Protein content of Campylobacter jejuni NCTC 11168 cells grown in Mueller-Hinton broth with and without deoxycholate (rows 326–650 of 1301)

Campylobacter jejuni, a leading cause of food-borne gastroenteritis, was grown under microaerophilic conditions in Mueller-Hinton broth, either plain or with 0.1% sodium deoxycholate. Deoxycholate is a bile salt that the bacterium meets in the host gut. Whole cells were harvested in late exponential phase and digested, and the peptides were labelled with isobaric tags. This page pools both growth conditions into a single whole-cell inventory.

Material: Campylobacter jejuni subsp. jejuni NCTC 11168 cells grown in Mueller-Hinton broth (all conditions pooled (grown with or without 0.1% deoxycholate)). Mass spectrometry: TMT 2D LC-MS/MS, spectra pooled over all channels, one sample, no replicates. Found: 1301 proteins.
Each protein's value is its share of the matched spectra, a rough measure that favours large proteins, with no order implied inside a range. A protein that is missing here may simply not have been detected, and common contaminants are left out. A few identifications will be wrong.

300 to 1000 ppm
  Putative 2-acylglycerophosphoethanolamine acyltransferase / acyl-acyl carrier protein synthetase (aas)
  Acetyl-coenzyme A carboxylase carboxyl transferase subunit alpha (accA)
  Putative biotin carboxyl carrier protein of acetyl-CoA carboxylase (accB)
  Acetyl-coenzyme A carboxylase carboxyl transferase subunit beta (accD)
  Acyl carrier protein (acpP)
  Ornithine carbamoyltransferase, anabolic (argF)
  Argininosuccinate lyase (argH)
  Arginine--tRNA ligase (argS)
  3-phosphoshikimate 1-carboxyvinyltransferase (aroA)
  3-dehydroquinate synthase (aroB)
  3-dehydroquinate dehydratase (aroQ)
  ATP synthase epsilon chain (atpC)
  ATP synthase F0 sector B subunit (atpF)
  ATP synthase subunit delta (atpH)
  Carbamoyl phosphate synthase small chain (carA)
  Cbb3-type cytochrome c oxidase subunit (ccoP)
  Enterochelin uptake periplasmic binding protein (ceuE)
  Chemotaxis protein methyltransferase (cheR)
  Haemin uptake system outer membrane receptor (chuA)
  CiaB protein (ciaB)
  Molydopterin containing oxidoreductase (Cj0005c)
  GmrSD restriction endonucleases N-terminal domain-containing protein (Cj0008)
  HD domain-containing protein (Cj0015c)
  Cytochrome C551 peroxidase (Cj0020c)
  Putative fumarylacetoacetate (FAA) hydrolase family protein (Cj0021c)
  Putative integral membrane protein (Cj0033)
  Putative ATP-binding protein (Cj0063c)
  Putative oxidoreductase iron-sulfur subunit (Cj0075c)
  Putative lipoprotein (Cj0091)
  Putative periplasmic protein (Cj0111)
  tRNA(Ile)-lysidine/2-thiocytidine synthase N-terminal domain-containing protein (Cj0118)
  Putative membrane protein (Cj0124c)
  Putative periplasmic solute binding protein for ABC transport system (Cj0143c)
  Putative membrane protein (Cj0152c)
  Putative saccharopine dehydrogenase (Cj0172c)
  Putative integral membrane protein with haemolysin domain (Cj0183)
  Nicotinate phosphoribosyltransferase (Cj0230c)
  Putative mechanosensitive ion channel family protein (Cj0238)
  HDOD domain-containing protein (Cj0248)
  Uncharacterized protein (Cj0254)
  Putative sulfatase family protein (Cj0256)
  Bacterioferritin comigratory protein homolog (Cj0271)
  Putative transmembrane protein (Cj0352)
  Phosphatase (Cj0353c)
  Putative ferredoxin domain-containing integral membrane protein (Cj0369c)
  UPF0323 lipoprotein Cj0371 (Cj0371)
  Putative glutathionylspermidine synthase (Cj0372)
  Nucleotide-binding protein Cj0374 (Cj0374)
  Putative transmembrane protein (Cj0390)
  Putative lipoprotein (Cj0396c)
  DUF1882 domain-containing protein (Cj0403)
  Putative transmembrane protein (Cj0404)
  Putative lipoprotein (Cj0406c)
  Putative ATP/GTP binding protein (Cj0411)
  Putative ATP/GTP binding protein (Cj0412)
  Putative periplasmic protein (Cj0413)
  Putative ABC transporter ATP-binding protein (Cj0426)
  Uncharacterized protein (Cj0427)
  Putative pyridoxamine 5'-phosphate oxidase (Cj0436)
  HP0268 domain-containing protein (Cj0459c)
  Putative radical SAM domain protein (Cj0462)
  Zinc protease-like protein (Cj0463)
  Putative lipoprotein (Cj0497)
  Putative aminotransferase (DegT family). Functional classification-Misc (Cj0505c)
  Putative periplasmic protein (Cj0530)
  DUF2891 domain-containing protein (Cj0554)
  Putative periplasmic protein (Cj0592c)
  Putative DNA/RNA non-specific endonuclease (Cj0594c)
  Putative secretion protein HlyD (Cj0606)
  Possible periplasmic protein (Cj0609c)
  Putative periplasmic protein (Cj0610c)
  Putative lipoprotein (Cj0628)
  ABC-transporter ATP-binding protein (Cj0669)
  Uncharacterized protein (Cj0681)
  Putative restriction/modification enzyme (Cj0690c)
  Chemotaxis protein (Cj0700)
  Putative protease (Cj0701)
  DUF3972 domain-containing protein (Cj0703)
  Molybdopterin biosynthesis protein (Cj0725c)
  Putative NLPA family lipoprotein (Cj0772c)
  Putative ATPase (Cj0800c)
  Putative zinc protease (Cj0805)
  Putative oxidoreductase (Cj0807)
  Ankyrin repeat-containing putative periplasmic protein (Cj0834c)
  Putative secreted transglycosylase (Cj0843c)
  Flagellar hook-length control protein-like C-terminal domain-containing protein (Cj0849c)
  Putative amino-acid transport protein (Cj0903c)
  Putative periplasmic protein (Cj0909)
  Putative GTP-binding protein (Cj0930)
  Putative lipoprotein (Cj0946)
  Putative lipoprotein (Cj0950c)
  RNA-binding protein KhpB N-terminal domain-containing protein (Cj0957c)
  Putative periplasmic protein (Cj0964)
  Putative oxidoreductase ferredoxin-type electron transport protein (Cj0991c)
  Oxygen-independent coproporphyrinogen III oxidase (Cj0992c)
  Putative MiaB-like tRNA modifying enzyme (Cj1006c)
  Putative mechanosensitive ion channel family protein (Cj1007c)
  Putative sulfatase family protein (Cj1055c)
  Putative peptidase (Cj1087c)
  GGDEF domain-containing protein (Cj1089c)
  Putative preprotein translocase protein (Cj1094c)
  Peptidase (Cj1099)
  Putative phosphatidylserine decarboxylase-related protein (Cj1115c)
  Transcription factor zinc-finger domain-containing protein (Cj1164c)
  Probable transcriptional regulatory protein Cj1172c (Cj1172c)
  Putative PAS domain containing signal-transduction sensor protein (Cj1191c)
  Putative peptidase M23 family protein (Cj1215)
  Putative two-component regulator (Cj1227c)
  Putative phosphatase (Cj1237c)
  Uncharacterized protein (Cj1249)
  Putative periplasmic protein (Cj1252)
  Putative peptidase M23 family protein (Cj1275c)
  Putative ABC transporter ATP-binding protein (Cj1277c)
  Possible periplasmic protein (Cj1289)
  Putative HAD-superfamily phosphatase, subfamily IIIC (Cj1302)
  DUF2920 family protein (Cj1306c)
  Putative amino acid activating enzyme (Cj1307)
  Uncharacterized protein (Cj1309c)
  Putative methyltransferase (Cj1325)
  Putative sugar-phosphate nucleotide transferase (Cj1329)
  Putative integral membrane protein (Cj1356c)
  Putative nucleotidyltransferase (Cj1367c)
  Putative cytochrome P450 (Cj1411c)
  Putative methyltransferase (Cj1419c)
  Putative sugar transferase (Cj1422c)
  4Fe-4S cluster-binding domain-containing protein (Cj1433c)
  Dihydroxyacetone phosphate transaminase Cj1437c (Cj1437c)
  Uncharacterized protein (Cj1459)
  Putative helicase (Cj1481c)
  Putative lipoprotein (Cj1483c)
  Putative two-component regulator (Cj1491c)
  DUF507 family protein (Cj1495c)
  Putative periplasmic protein (Cj1496c)
  Putative two-component response regulator (SirA-like protein) (Cj1505c)
  Putative decarboxylase (Cj1515c)
  Putative allophanate hydrolase subunit 2 (Cj1543)
  MdaB protein homolog (Cj1545c)
  Putative NADP-dependent alcohol dehydrogenase (Cj1548c)
  Putative peptide ABC-transport system periplasmic peptide-binding protein (Cj1584c)
  Putative oxidoreductase (Cj1585c)
  HTH HARE-type domain-containing protein (Cj1602)
  Putative two-component regulator (Cj1608)
  Putative sulfate adenylyltransferase (Cj1609)
  Putative periplasmic protein (Cj1626c)
  Putative ATP-binding protein (Cj1633)
  Putative periplasmic protein (Cj1643)
  Possible ABC transport system permease (Cj1661)
  Putative ABC transport system ATP-binding protein (Cj1663)
  Uncharacterized protein (Cj1720)
  Putative periplasmic protein (Cj1725)
  Outer membrane component of efflux system (Multidrug efflux system CmeDEF) (cmeD)
  Peptide transporter CstA (cstA)
  Cysteine synthase B (cysM)
  Cysteine--tRNA ligase (cysS)
  4-hydroxy-tetrahydrodipicolinate reductase (dapB)
  Succinyl-diaminopimelate desuccinylase (dapE)
  Diaminopimelate epimerase (dapF)
  dCTP deaminase (dcd)
  D-alanine--D-alanine ligase (ddl)
  GTPase Der (der)
  Chromosomal replication initiator protein DnaA (dnaA)
  Replicative DNA helicase (dnaB)
  Chaperone protein DnaJ (dnaJ)
  Putative DNA polymerase III subunit gamma (dnaX)
  1-deoxy-D-xylulose-5-phosphate synthase (dxs)
  Malonyl CoA-acyl carrier protein transacylase (fabD)
  3-oxoacyl-[acyl-carrier-protein] synthase 2 (fabF)
  Beta-ketoacyl-[acyl-carrier-protein] synthase III (fabH)
  Enoyl-[acyl-carrier-protein] reductase (fabI)
  Fructose-1,6-bisphosphatase class 1 (fbp)
  FdhD protein (fdhD)
  Ferredoxin (fdxA)
  Flagellar protein (flaG)
  Flagellar P-ring protein (flgI)
  Sigma-54 associated transcriptional activator (flgR)
  Flagellar motor switch protein (fliG)
  Putative flagellar assembly protein (fliH)
  Flagellar motor switch protein (fliM)
  Ribosome-recycling factor (frr)
  Putative signal recognition particle protein (ftsY)
  Ferric uptake regulation protein (fur)
  Glutamyl-tRNA(Gln) amidotransferase subunit C (gatC)
  Putative glycolate oxidase subunit D (glcD)
  Putative glutamine binding periplasmic protein (glnH)
  Putative glutamine transport ATP-binding protein (glnQ)
  Glutamate synthase (NADPH) small subunit (gltD)
  Glutamate--tRNA ligase 1 (gltX1)
  Glycine--tRNA ligase alpha subunit (glyQ)
  Phosphoheptose isomerase 1 (gmhA1)
  Transcription elongation factor GreA (greA)
  Capsular polysaccharide heptosyltransferase (hddC)
  Glutamyl-tRNA reductase (hemA)
  Porphobilinogen deaminase (hemC)
  Uroporphyrinogen decarboxylase (hemE)
  Hippurate hydrolase (hipO)
  Histidine biosynthesis bifunctional protein HisB (hisB)
  Histidinol-phosphate aminotransferase (hisC)
  Histidine--tRNA ligase (hisS)
  ADP-glyceromanno-heptose 6-epimerase (hldD)
  Homoserine dehydrogenase (hom)
  Putative type I restriction enzyme M protein (hsdM)
  Putative type I restriction enzyme R protein (hsdR)
  Putative Ni/Fe-hydrogenase small subunit (hydA2)
  Hydrogenase isoenzymes formation protein (hypB)
  Hydrogenase isoenzymes formation protein (hypD)
  Hydrogenase isoenzymes formation protein (hypE)
  Threonine dehydratase biosynthetic (ilvA)
  Acetolactate synthase large subunit (ilvI)
  Translation initiation factor IF-3 (infC)
  Bifunctional enzyme IspD/IspF (ispDF)
  4-hydroxy-3-methylbut-2-en-1-yl diphosphate synthase (flavodoxin) (ispG)
  4-hydroxy-3-methylbut-2-enyl diphosphate reductase (ispH)
  2-dehydro-3-deoxyphosphooctonate aldolase (kdsA)
  3-deoxy-manno-octulosonate cytidylyltransferase (kdsB)
  Alpha-ketoglutarate permease (kgtP)
  Capsule polysaccharide export system inner membrane protein (kpsE)
  D-arabinose 5-phosphate isomerase (kpsF)
  L-lactate dehydrogenase (ldh)
  CMP-N,N'-diacetyllegionaminic acid synthase (legF)
  GDP/UDP-N,N'-diacetylbacillosamine 2-epimerase (hydrolyzing) (legG)
  Elongation factor 4 (lepA)
  Signal peptidase I (lepP)
  DNA ligase (ligA)
  Branched-chain amino-acid ABC transport system ATP-binding protein (livF)
  Branched-chain amino-acid ABC transport system ATP-binding protein (livG)
  Acyl-[acyl-carrier-protein]--UDP-N-acetylglucosamine O-acyltransferase (lpxA)
  UDP-3-O-acylglucosamine N-acyltransferase (lpxD)
  S-ribosylhomocysteine lyase (luxS)
  Macrolide export ATP-binding/permease protein MacB (macB)
  6-hydroxymethylpterin diphosphokinase MptE-like domain-containing protein (maf6)
  Probable malate dehydrogenase (mdh)
  Putative O-acetylhomoserine (Thiol)-lyase (metB)
  Methionine import ATP-binding protein MetN (metN)
  Transcription-repair coupling factor (mfd)
  tRNA-2-methylthio-N(6)-dimethylallyladenosine synthase (miaB)
  Schlafen AlbA-2 domain-containing protein (mloB)
  tRNA-specific 2-thiouridylase MnmA (mnmA)
  tRNA uridine 5-carboxymethylaminomethyl modification enzyme MnmG (mnmG)
  GTP 3',8-cyclase (moaA)
  Putative molybdate-binding lipoprotein (modA)
  Putative molybdopterin biosynthesis protein (moeA2)
  Putative molybdopterin biosynthesis protein (moeB)
  Putative flagellar motor proton channel (motA)
  Putative flagellar motor protein (motB)
  UDP-N-acetylglucosamine 1-carboxyvinyltransferase (murA)
  UDP-N-acetylmuramate--L-alanine ligase (murC)
  Putative mismatch repair protein (mutS)
  Periplasmic nitrate reductase small subunit (Cytochrome C-type protein) (napB)
  Putative ferredoxin (napG)
  Two-domain bifunctional protein (Beta-1,4-N-acetylgalactosaminyltransferase/CMP-Neu5Ac synthase) (neuA1)
  Sialic acid synthase (N-acetylneuraminic acid synthetase) (neuB1)
  Ribonucleoside-diphosphate reductase beta chain (nrdB)
  NADH-quinone oxidoreductase subunit D (nuoD)
  Transcription termination/antitermination protein NusG (nusG)
  GTPase Obg (obg)
  Pantothenate synthetase (panC)
  Probable chromosome-partitioning protein ParB (parB)
  Putative penicillin-binding protein (pbpB)
  Penicillin-binding protein (pbpC)
  Pyridoxine 5'-phosphate synthase (pdxJ)
  Paralysed flagellum protein (pflA)
  Aminodeoxyfutalosine nucleosidase (pfs)
  Glucose-6-phosphate isomerase (pgi)
  UDP-N-acetylbacillosamine transaminase (pglE)
  UDP-N-acetyl-alpha-D-glucosamine C6 dehydratase (pglF)
  GalNAc(5)-diNAcBac-PP-undecaprenol beta-1,3-glucosyltransferase (pglI)
  Protein glycosylation K (pglK)
  Phenylalanine--tRNA ligase alpha subunit (pheS)
  Phosphate acyltransferase (plsX)
  Peptidyl-prolyl cis-trans isomerase (ppi)
  Peptide chain release factor 1 (prfA)
  Peptide chain release factor 2 (prfB)
  Gamma-glutamyl phosphate reductase (proA)
  UDP-4-amino-4,6-dideoxy-N-acetyl-beta-L-altrosamine transaminase (pseC)
  PseD protein (pseD)
  Pseudaminic acid synthase (pseI)
  Protease (pspA)
  Putative periplasmic phosphate binding protein (pstS)
  Amidophosphoribosyltransferase (purF)
  Phosphoribosylformylglycinamidine synthase subunit PurQ (purQ)
  5-oxoprolinase subunit A (pxpA)
  Aspartate carbamoyltransferase catalytic subunit (pyrB)
  Dihydroorotase (pyrC)
  Putative dihydroorotase (pyrC2)
  Dihydroorotate dehydrogenase (pyrD)
  Orotate phosphoribosyltransferase (pyrE)
  Uridylate kinase (pyrH)
  Putative single-stranded-DNA-specific exonuclease (recJ)
  DNA repair protein RecN (recN)
  6,7-dimethyl-8-ribityllumazine synthase (ribH)
  Ribosomal protein uS12 methylthiotransferase RimO (rimO)
  Putative ATP/GTP-binding protein (rloH)
  Endolytic peptidoglycan transglycosylase RlpA (rlpA)
  Large ribosomal subunit protein bL27 (rpmA)
  Large ribosomal subunit protein uL29 (rpmC)
  Large ribosomal subunit protein bL31 (rpmE)
  Large ribosomal subunit protein bL32 (rpmF)
  Large ribosomal subunit protein bL33 (rpmG)
  Large ribosomal subunit protein bL35 (rpmI)
  Large ribosomal subunit protein bL36 (rpmJ)
  DNA-directed RNA polymerase subunit omega (rpoZ)
  Small ribosomal subunit protein bS6 (rpsF)
  Small ribosomal subunit protein uS15 (rpsO)
  Small ribosomal subunit protein bS16 (rpsP)
  Small ribosomal subunit protein bS20 (rpsT)
  Small ribosomal subunit protein uS14 (rpsZ)
  Putative succinate dehydrogenase iron-sulfur protein (sdhB)
  Putative succinate dehydrogenase subunit C (sdhC)
  L-seryl-tRNA(Sec) selenium transferase (selA)
  Phosphoserine aminotransferase (serC)
  Peptidyl-prolyl cis-trans isomerase (slyD)
  Superoxide dismutase [Fe] (sodB)
  Arginine decarboxylase (speA)
  Putative guanosine-3',5'-bis(Diphosphate) 3'-pyrophosphohydrolase (spoT)
  Single-stranded DNA-binding protein (ssb)
  Phosphomethylpyrimidine kinase (thiD)
  Thiazole synthase (thiG)
  Thiazole biosynthesis protein ThiH (thiH)
  4-methyl-5(Beta-hydroxyethyl)-thiazole monophosphate synthesis protein (thiJ)
  tRNA (guanine-N(7)-)-methyltransferase (trmB)
  Tryptophan synthase beta chain (trpB)
  Indole-3-glycerol phosphate synthase (trpC)
  Tryptophan--tRNA ligase (trpS)
  Putative 3-octaprenyl-4-hydroxybenzoate carboxy-lyase (ubiD)
  UvrABC system protein B (uvrB)